# A1cf (APOBEC1 complementation factor) in Rattus norvegicus

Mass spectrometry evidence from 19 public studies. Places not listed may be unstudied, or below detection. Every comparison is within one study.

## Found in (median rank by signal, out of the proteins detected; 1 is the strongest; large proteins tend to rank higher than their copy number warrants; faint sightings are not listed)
liver [no. 880 of 3400 (11 studies, middle half 850 to 1100)]
INS-1 cells [no. 1200 of 5000 (1 study)]
INS-1 832/13 cells [no. 1300 of 3200 (1 study)]
primary hepatocytes [no. 1400 of 2200 (1 study)]
INS-1E cells [no. 3300 of 10000 (1 study)]
kidney tubules [no. 2600 of 5900 (1 study)]
kidney [no. 2400 of 5100 (5 studies, 1700 to 2900)]
glomerulus [no. 3800 of 6200 (1 study)]

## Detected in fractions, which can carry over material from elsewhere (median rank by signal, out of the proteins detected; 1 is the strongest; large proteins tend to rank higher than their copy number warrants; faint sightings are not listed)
liver, microsomes [no. 660 of 5400 (1 study)]
INS-1E cells, nucleus [no. 1100 of 9300 (1 study)]
INS-1E cells, membranes [no. 2700 of 9300 (1 study)]

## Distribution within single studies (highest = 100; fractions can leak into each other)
liver 100, kidney 24, testis 12
fractions of INS-1E cells: nucleus 100, membranes 19, whole 16, cytoplasm 6

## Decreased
liver microsomal fraction of adult male Wistar rats; morphine (10 mg/kg daily, 10 days) vs saline control: 1.7-fold (n=3)

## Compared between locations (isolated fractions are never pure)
Rattus norvegicus; brain vs liver: quantified only in liver (n=3)
Rattus norvegicus INS-1E cells; cytoplasm vs total lysate: 3.3-fold lower (n=3)
Rattus norvegicus INS-1E cells; nucleus vs total lysate: 5.8-fold higher (n=3)
Rattus norvegicus; kidney vs liver: 2.1-fold lower (n=3)
Rattus norvegicus; liver vs brain: quantified only in liver (n=8, technical repeats)
Rattus norvegicus; lung vs kidney: quantified only in kidney (n=4)
Rattus norvegicus; testis vs kidney: quantified only in kidney (n=4)
Rattus norvegicus; testis vs liver: 3.5-fold lower (n=3)